# LOC100217141 (Purple acid phosphatase) in Zea mays

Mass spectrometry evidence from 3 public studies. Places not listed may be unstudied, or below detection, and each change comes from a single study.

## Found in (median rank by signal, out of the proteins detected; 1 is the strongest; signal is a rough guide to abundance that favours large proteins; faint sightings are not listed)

- root [#300 of 1600 (2 studies, 160 to 450)]

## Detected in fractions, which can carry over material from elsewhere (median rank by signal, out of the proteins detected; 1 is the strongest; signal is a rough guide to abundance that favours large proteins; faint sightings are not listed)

- root apoplast, apoplastic fluid [#180 of 1200 (1 study)]

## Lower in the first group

- roots of popcorn inbred line P2 (high nitrogen use efficiency) at V6 stage | low nitrogen (10% N) vs high nitrogen (100% N) | 2.4× (n=3)